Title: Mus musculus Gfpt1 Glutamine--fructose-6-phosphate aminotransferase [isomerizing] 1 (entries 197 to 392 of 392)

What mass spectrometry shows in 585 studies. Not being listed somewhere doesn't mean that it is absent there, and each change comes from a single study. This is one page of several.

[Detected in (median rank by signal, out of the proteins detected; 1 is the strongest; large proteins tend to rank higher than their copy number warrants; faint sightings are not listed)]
cortical neurons [#2100 of 5500 (7 studies, 1300 to 3200)]
hippocampal neurons [#2400 of 7300 (2 studies, 2300 to 2500)]
epididymal white adipose tissue [#2000 of 4800 (3 studies, 930 to 2500)]
nucleus accumbens [#2100 of 5400 (1 study)]
KP-1 cells [#1700 of 3600 (1 study)]
Y1 cells [#1700 of 3400 (1 study)]
Pfa1 embryonic fibroblasts [#1300 of 1900 (1 study)]
marginal zone B cells [#2000 of 4900 (1 study)]
mammary tumor cells [#1500 of 2800 (2 studies, 1400 to 1600)]
splenic marginal zone B cells [#2000 of 4900 (1 study)]
liver [#2100 of 5200 (71 studies, middle half 1600 to 2600)]
frontal cortex [#2200 of 5400 (2 studies, 1400 to 3000)]
synovial fluid [#1300 of 2000 (1 study)]
spermatogonia [#2400 of 5900 (2 studies, 1500 to 3200)]
adipose tissue [#2500 of 6500 (1 study)]
cardiac outflow tract [#2400 of 6200 (1 study)]
Hoxb8-derived macrophages [#2200 of 5100 (2 studies, 2100 to 2300)]
bEnd.3 cells [#2300 of 5300 (2 studies, 1900 to 2700)]
primary neurons [#3000 of 9200 (1 study)]
naive CD4+ T cells [#2000 of 3800 (3 studies, 2000 to 2100)]
gonadal adipose tissue [#2600 of 6400 (1 study)]
hematopoietic progenitor cells [#2600 of 6600 (1 study)]
neural retina [#2600 of 6200 (2 studies, 2400 to 2700)]
gastruloids [#2300 of 5000 (1 study)]
saliva [#1700 of 2700 (1 study)]
brown adipose tissue [#2200 of 4700 (5 studies, 1200 to 3300)]
kidney tubules [#2600 of 6100 (2 studies, 2600 to 2700)]
embryonic cerebral cortex [#2700 of 6200 (2 studies, 2500 to 2800)]
forebrain [#3000 of 7600 (1 study)]
liver sinusoidal endothelial cells [#2800 of 6500 (1 study)]
ventral tegmental area [#2000 of 3200 (1 study)]
glomeruli [#3400 of 9700 (1 study)]
GT1-7 cells [#2100 of 3700 (1 study)]
primary myoblasts [#2500 of 5000 (2 studies, 2200 to 2700)]
tibialis anterior muscle [#1900 of 3000 (1 study)]
splenic red pulp macrophages [#2800 of 6400 (1 study)]
muscle satellite cells [#1800 of 2700 (1 study)]
embryonic stem cells [#2500 of 5100 (20 studies, middle half 2000 to 2900)]
peripheral nerve [#1900 of 2900 (1 study)]
macrophages [#2600 of 5500 (2 studies, 2500 to 2800)]
sciatic nerve [#2400 of 4500 (5 studies, 680 to 2800)]
thoracic aorta [#3200 of 7900 (1 study)]
retina [#2800 of 6100 (5 studies, 1300 to 4400)]
brain [#2800 of 5800 (32 studies, middle half 2400 to 3300)]
J774A.1 cells [#2800 of 5900 (1 study)]
C2C12 myotubes [#2200 of 3800 (3 studies, 1500 to 3300)]
hippocampus [#2800 of 5800 (17 studies, middle half 2500 to 3400)]
primary hepatocytes [#2600 of 4900 (2 studies, 2100 to 3000)]
heart [#2500 of 4600 (8 studies, middle half 2000 to 3000)]
microglia [#2900 of 6100 (6 studies, 790 to 4800)]
cortico-hippocampal neurons [#2300 of 3800 (1 study)]
hypothalamus [#3000 of 6300 (5 studies, 1300 to 3500)]
cerebral cortex [#3100 of 6800 (7 studies, 1800 to 4600)]
AML cells [#2800 of 5600 (1 study)]
spinal cord [#2800 of 5300 (2 studies, 1900 to 3700)]
cerebellum [#3000 of 6300 (6 studies, 1900 to 4600)]
dorsal root ganglion [#3600 of 8800 (2 studies, 3500 to 3700)]
pre-B cells [#2100 of 3100 (1 study)]
glomerulus [#2800 of 5100 (2 studies, 2000 to 3700)]
subcutaneous white adipose tissue [#3000 of 5900 (2 studies, 2700 to 3300)]
striatum [#3200 of 6500 (5 studies, 2000 to 4700)]
soleus muscle [#2800 of 5000 (2 studies, 2100 to 3400)]
fetal liver HSPCs [#2500 of 3800 (1 study)]
midbrain [#2900 of 5100 (1 study)]
Hoxb8-derived neutrophils [#2500 of 3900 (1 study)]
bone marrow monocytes [#2600 of 4100 (1 study)]
forearm bone [#3300 of 6400 (1 study)]
CGR8 cells [#3200 of 6000 (1 study)]
prefrontal cortex [#3100 of 5600 (4 studies, 2900 to 3500)]
heart left ventricle [#3000 of 5100 (2 studies, 2700 to 3200)]
calvaria [#2800 of 4600 (1 study)]
inhibitory forebrain neurons [#2600 of 3800 (1 study)]
kidney glomerulus [#4000 of 8800 (1 study)]
liver-recruited macrophages [#2900 of 4600 (1 study)]
brain endothelial cells [#3700 of 7200 (1 study)]
Hoxb8 progenitor cells [#3100 of 4800 (1 study)]
pelvis [#3500 of 6100 (1 study)]
femur [#3600 of 6200 (1 study)]
left ventricle [#3200 of 5000 (2 studies, 2900 to 3600)]
pluripotent stem cells [#4300 of 7000 (1 study)]

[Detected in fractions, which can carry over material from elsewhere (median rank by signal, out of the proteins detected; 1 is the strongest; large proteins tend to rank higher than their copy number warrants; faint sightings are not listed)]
intestinal organoids, mitochondria [#190 of 2700 (1 study)]
MH-S cells, extracellular vesicles [#300 of 4300 (1 study)]
primary myoblasts, cytoplasm [#390 of 3800 (1 study)]
embryonic fibroblasts, cytoplasm [#300 of 2000 (1 study)]
intestine, integral membranes [#300 of 1900 (1 study)]
pancreas, soluble fraction [#440 of 4000 (1 study)]
MC3T3-E1 cells, matrix vesicles [#290 of 1600 (1 study)]
TKE2 cells, extracellular vesicles [#250 of 1200 (1 study)]
SCLC cells, extracellular vesicles [#530 of 2300 (1 study)]
bone marrow neutrophils, neutrophil extracellular traps (Mus musculus with SFTS virus) [#840 of 4200 (1 study)]
mesothelial cells, cytosol [#880 of 4200 (1 study)]
lung, extracellular vesicles [#870 of 3600 (1 study)]
bone marrow neutrophils, neutrophil extracellular traps [#1000 of 4600 (1 study)]
hepatic stellate cells, cytosol [#850 of 3100 (1 study)]
embryonic fibroblasts, membranes [#970 of 3700 (1 study)]
brown adipose tissue, mitochondria [#1100 of 4300 (1 study)]
bone marrow, cytoplasm [#1400 of 7300 (1 study)]
T-cell blasts, exosomes [#1000 of 3500 (1 study)]
C2C12 cells, cytoplasm [#1500 of 6900 (1 study)]
liver, cytoplasm [#1800 of 6600 (1 study)]
cerebral cortex, synaptoneurosomes [#2100 of 8600 (1 study)]

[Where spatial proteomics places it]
cytoplasm [liver]

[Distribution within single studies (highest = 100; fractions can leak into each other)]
intestinal villus 100, intestinal crypt (Paneth cell-enriched) 69, intestinal smooth muscle 21
spleen 100, thymus 49
morula 100, 8-cell embryo 91, 4-cell embryo 80, late 2-cell embryo 79, down to blastocyst 48
BV-2 cells 100, cultured microglia 66, microglia 12
large intestine 100, small intestine 24, stomach 20, spleen 10, down to liver 5
fractions of neural stem cells: cytosol 100, whole 52, nucleus 13
fractions of 4T1 cells: large extracellular vesicles 100, blebbisomes 79, small extracellular vesicles 78, 2800 g pellet 39, down to motile vesicles 10

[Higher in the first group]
LPS + IL-4 stimulation vs naive — primary B cells from mouse lymph nodes, activated in culture — 2.4× (n=3)
activated vs naive — primary B cells from mouse lymph nodes — 2.4× (n=3)
LPS and IL-4 (24 h) vs naive — CD19+ B cells sorted from lymph nodes of adult C57BL/6 mice — 2.2× (n=3)
TLR9 ligand added vs none, in wild-type B cells stimulated with anti-IgM and anti-CD40 — splenic CD23+ B cells from mice, purified and stimulated in vitro — 1.4× (n=4)
TLR9 ligand added vs none, in Rock1 knockout B cells stimulated with anti-IgM and anti-CD40 — splenic CD23+ B cells from mice, purified and stimulated in vitro — 1.4× (n=4)
anti-CD40 (40 h) vs naive — B cells purified from lymph nodes of adult C57BL/6 mice — 2× (n=3)
anti-CD40 + IL-4 (40 h) vs naive — B cells purified from lymph nodes of adult C57BL/6 mice — 2× (n=3)
anti-IgM (40 h) vs naive — B cells purified from lymph nodes of adult C57BL/6 mice — 3.1× (n=3)
anti-IgM + anti-CD40 (40 h) vs naive — B cells purified from lymph nodes of adult C57BL/6 mice — 3.7× (n=3); this study has 2 more such comparisons
Compound 27 Elovl1 inhibitor (7 days) vs vehicle — membrane fraction of bone marrow cells from INR leukemic mice co-cultured with bone marrow endothelial cells — 1.6× (n=3)
CD3/CD28 activation for 48 h vs non-stimulated, empty vector — primary CD4+ T cells from mice transduced with an empty vector — 1.6× (n=4)
CD3/CD28 stimulation for 48 h vs not stimulated, Foxk1 knockout — CD8+ T cells from wild-type mice — 2.2× (n=4)
lysolecithin lesion at 7 dpi vs no injection — corpus callosum of mice — 1.9× (n=4)
lysolecithin lesion at 14 dpi vs no injection — corpus callosum of mice — 1.9× (n=5)
LPS (24 h) vs untreated, in wild type cells — immortalized adult-derived mouse microglial (IMG) cells — 1.7× (n=3)
LPS (24 h) vs untreated, in Kdm5b knockout cells — immortalized adult-derived mouse microglial (IMG) cells — 1.7× (n=3)
differentiated enterocyte-like state (Wnt inhibition with IWP-2) vs crypt-like state (Wnt stimulation with CHIR99021) — mini-gut organoids grown from mouse Lgr5+ intestinal stem cells in Matrigel — 2.2× (n=3)
differentiated (Wnt inhibition, IWP-2) vs crypt-like (Wnt stimulation, CHIR99021) — mini-gut organoids grown in Matrigel from mouse Lgr5+ intestinal stem cells — 2.2× (n=3)
Slc33a1 knockout with empty vector vs Slc33a1 cDNA add-back — Slc33a1 knockout KPK mouse lung cancer cells — 1.5× (n=3)
postnatal day 30 vs postnatal day 1, wild type — whole lenses of postnatal day 30 C57BL/6J mice vs whole lenses of postnatal day 1 C57BL/6J mice — 1.4× (n=3)
Apc/Smad4 intestinal cancer cachexia vs wild-type littermates, females — liver of C57BL/6N-background mice — 1.5× (n=2)
Apc/Smad4 intestinal cancer cachexia vs wild-type littermates, males — liver of C57BL/6N-background mice — 1.3× (n=2)
hepatocyte Tsc1 knockout with RagA GTP vs wild type — livers of adult female mice after 24 h fasting — 1.4× (n=4)
liver-specific Lonp1 knockout vs wild type — liver of mice — 2.8× (n=3)
hepatocyte-specific Atg7 knockout vs control — cytoplasmic fraction of livers from 3-month-old C57BL/6 mice — 1.8×
hepatocyte Atg7 knockout with p62 S351A vs control — cytoplasmic fraction of livers from 3-month-old C57BL/6 mice — 1.5×
Neisseria OMVs (50 µg/mL, 24 h) vs PBS — mouse macrophages in culture — 1.7× (n=3)
poly(I:C) (10 µg/ml, 24 h) vs untrained — macrophages differentiated in culture from mouse Hoxb8 progenitors with M-CSF — 1.5× (n=4)
CpG vs mock — MutuDC dendritic cell line from mouse — 1.7× (n=3)
24 h activation with anti-CD3/CD28 vs resting, young mice — naive CD4+ T cells purified from spleens of mice — 3.7× (n=3)
postnatal day 5 vs day 2 — oocytes isolated from mouse ovaries — 4.5× (n=6)
24 h 2D culture of primary hepatocytes vs whole liver — primary hepatocytes isolated from liver of adult male C57BL/6NTac mice and 2D-cultured vs liver of adult male C57BL/6NTac mice — 2.3× (n=8)
round spermatids vs late diplotene spermatocytes — sorted male germ cells from mouse testis — 1.6× (n=3)
p300/CBP double knockout (day 3) vs wild type — tibialis anterior skeletal muscle of adult mice — 1.9× (n=3)
p300/CBP double knockout (day 5) vs wild type — tibialis anterior skeletal muscle of adult mice — 2.5× (n=3)
activated (CD11a-positive) vs control (CD11a-negative) CD4+ T cells, in wild-type mice — flow-sorted splenic CD4+ T cells from Plasmodium chabaudi-infected mice at day 6 of infection — 2× (n=3)
activated (CD11a-positive) vs control (CD11a-negative) CD4+ T cells, in P2rx7 knockout mice — flow-sorted splenic CD4+ T cells from Plasmodium chabaudi-infected mice at day 6 of infection — 2.6× (n=3)

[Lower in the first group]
trametinib plus nintedanib (7 days) vs untreated — secreted proteins in concentrated culture supernatant of mouse 9091 pancreatic cancer cells — 2× (n=3)
quizartinib (24 h) vs untreated — mouse Ba/F3 cells expressing FLT3-ITD with the insertion in the juxtamembrane domain — 1.7× (n=4)
quizartinib (24 h) vs untreated — mouse Ba/F3 cells expressing FLT3-ITD with the insertion in the tyrosine kinase domain — 1.7× (n=4)
blastocyst vs full-grown oocyte — blastocysts from C57BL/6J female x PWK/PhJ male mice, cultured in vitro from 8-cell embryos vs full-grown oocytes of C57BL/6J female mice — 5.8× (n=2)
4 weeks vs 1 week of age — brain of C57BL/6J mice — 1.9× (n=9)
DSS colitis day 10 vs healthy — decellularized extracellular matrix of colon from mice — 1.9× (n=5)
wild-type C. rodentium-attached cells (6 dpi) vs uninfected — EpCAM+ colonic epithelial cells sorted from distal colon of C57BL/6 mice — 2× (n=3)
CRM12 C. rodentium-attached cells (6 dpi) vs uninfected — EpCAM+ colonic epithelial cells sorted from distal colon of C57BL/6 mice — 1.9× (n=3)
ZNG1 mutant vs wild type, both with Beng50 — cultured mouse cells with mutant ZNG1 vs cultured mouse cells with wild-type ZNG1 — 2.3× (n=4)
Lonp1 siRNA knockdown vs non-targeting siRNA, both in Clpp knockout cells — immortalized mouse embryonic fibroblasts — 1.5× (n=3)
serum/LIF steady state vs 2iL ground state — mouse E14Tg2a embryonic stem cells — 1.6× (n=3)
NPLC0393 vs no NPLC0393, both with CCl4 — liver of male C57BL/6 mice — 1.5× (n=3)
pirfenidone vs vehicle in Nedd4-2 conditional knockout mice — lungs of adult mice with doxycycline-inducible Nedd4-2 deletion in lung epithelial cells and littermate controls — 1.6× (n=8)
day 21 vs day 7 of osteogenic differentiation — matrix vesicles isolated from extracellular matrix of MC3T3-E1 mouse osteoblast cultures — 1.3× (n=3)
osmotic stress (sucrose 450 mosm/L, 24 h) vs control medium, both mock transfected — mouse embryonic fibroblast (MEF) cells — 1.6× (n=5)
4F mini-oocytes (day 21) vs in vivo fully grown oocytes — oocyte-like cells (mini-oocytes) induced in culture from mouse embryonic stem cells vs fully grown oocytes collected from ovaries of mice — 2.1× (n=3)
E15.5 vs E14 — neocortex lysate of CD-1 mice — 1.6× (n=3)
postnatal day 15 vs day 10 — oocytes isolated from mouse ovaries — 2× (n=6)
cerulein-induced acute pancreatitis vs sham — pancreas of mice — 1.6× (n=6)
beta-cell Vps41 knockout vs floxed control — pancreatic islets of female mice — 1.7× (n=3)
DMXAA (4 h) vs DMSO — serum-free conditioned medium of mouse RAW264.7 macrophage cells — 1.8× (n=3)
early diplotene vs late pachytene spermatocytes — sorted male germ cells from mouse testis — 1.6× (n=3)
corneal abrasion (18 h) vs basal, in Pax6+/+ mice — tears of adult female mice — 1.7× (n=5)
corneal abrasion (18 h) vs basal, in Pax6+/- mutant mice — tears of adult female mice — 1.8× (n=5)
corneal abrasion (18 h) vs basal, in Pax6+/- mutant mice — tears of adult male mice — 1.7× (n=5)

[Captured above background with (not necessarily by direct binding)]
Twinkle-K320E-APEX2 vs empty vector — APEX2 proximity-labelling streptavidin pull-downs from mouse C2C12 myoblasts — quantified only in K320E-APEX2 (n=3)
hydroxylamine-treated vs no-hydroxylamine control, untreated cells — acyl-biotin exchange pull-downs from immortalized mouse bone marrow-derived macrophages — 3.5× (n=3)
hydroxylamine-treated vs no-hydroxylamine control, LPS-stimulated cells — acyl-biotin exchange pull-downs from immortalized mouse bone marrow-derived macrophages — 3.6× (n=3)
GFP-liprin-α1 pull-down vs GFP alone, basal glucose — anti-GFP pull-downs from mouse MIN6 cells expressing GFP-liprin-α1 vs anti-GFP pull-downs from mouse MIN6 cells expressing GFP — quantified only in Liprin basal (n=3)

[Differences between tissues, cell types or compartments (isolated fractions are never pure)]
MoVes vs small EVs — extracellular vesicles from mouse 4T1 breast cancer cells — 7.1× lower (n=3)
MoVes vs large EVs — extracellular vesicles from mouse 4T1 breast cancer cells — 12× lower (n=3)
secretory progenitors and deep crypt secretory cells vs stem cells — Mus musculus — 6.8× higher (n=3)
tuft cells vs secretory progenitors and deep crypt secretory cells — Mus musculus — 6.2× lower (n=3)
RFP-positive vs reporter-negative cells — FACS-sorted cells from mouse embryonic stem cell-derived gastruloids — 1.7× higher (n=3)
crypt region (Paneth cell-enriched) vs smooth muscle — laser-capture microdissected regions of mouse small intestine — 3.4× higher (n=3)
kidney vs brain — Mus musculus — 1.3× higher (n=2)
kidney vs brain — Mus musculus — 1.6× higher (n=2)
Lgr5-high cells vs Lgr5-low cells — Mus musculus — 1.8× lower (n=12)
liver vs brain — Mus musculus — 1.6× higher (n=2)
nucleus vs whole cell input — mouse neural stem cells — 3.9× lower (n=4)
nucleus vs cytosol — mouse neural stem cells — 7.5× lower (n=4)
sorted mast cells vs total peritoneal exudate cells — Mus musculus — 3.6× higher (n=6)
podocytes vs endothelial cells — Mus musculus — 2.8× higher (n=5)
preCFU-E vs preMegE, both wild type — Mus musculus — 2.9× higher (n=3)
CD8+ vs CD4+ T-cell blast lysate — Mus musculus T-cell blasts — 1.6× higher (n=3)
thymus vs spleen — Mus musculus — 2.3× lower (n=3)

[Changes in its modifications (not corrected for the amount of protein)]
S259 phosphorylation (P47856): dexamethasone vs untreated, both unstimulated — mouse 3T3-L1 adipocytes differentiated in culture — 1.9× lower (n=4)
S259 phosphorylation (P47856): 72 h of epiblast-like cell induction vs untreated — mouse embryonic stem cells (E14TG2a) differentiated towards epiblast-like cells — 2.8× lower (n=4)
S259 phosphorylation (P47856): long-acting glucagon analogue vs vehicle, chow diet — liver of mice — 1.5× lower (n=4)
S259 phosphorylation (P47856): Fgfr2 lacking exon 18 overexpression vs GFP — mouse NMuMG mammary epithelial cells stably expressing the indicated construct — 1.7× lower (n=4)